**PF3D7_1125600 Uncharacterized protein in Plasmodium falciparum**

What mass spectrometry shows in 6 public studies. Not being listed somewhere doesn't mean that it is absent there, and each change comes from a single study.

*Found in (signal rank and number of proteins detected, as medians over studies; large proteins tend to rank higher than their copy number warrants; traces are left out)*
- cultured cells (Plasmodium falciparum with Homo sapiens) [no. 860 of 2500 (1 study)]
- cultured cells [no. 1200 of 3800 (2 studies, 240 to 2100)]
- gametocytes [no. 1400 of 4300 (1 study)]
- stage V gametocytes [no. 1300 of 2300 (1 study)]
- asexual blood stage (Plasmodium falciparum with Homo sapiens) [no. 3500 of 5900 (1 study)]

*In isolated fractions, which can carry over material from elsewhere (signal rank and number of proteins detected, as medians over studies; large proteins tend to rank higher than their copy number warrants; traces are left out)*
- gametocytes, 35-45% sucrose fraction [no. 150 of 1700 (1 study)]
- gametocytes, 45-60% sucrose fraction [no. 180 of 1700 (1 study)]

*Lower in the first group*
- GD1 knockout vs wild type, day 5, in Plasmodium falciparum gametocytes in cultured human red blood cells: 1.7× (n=5)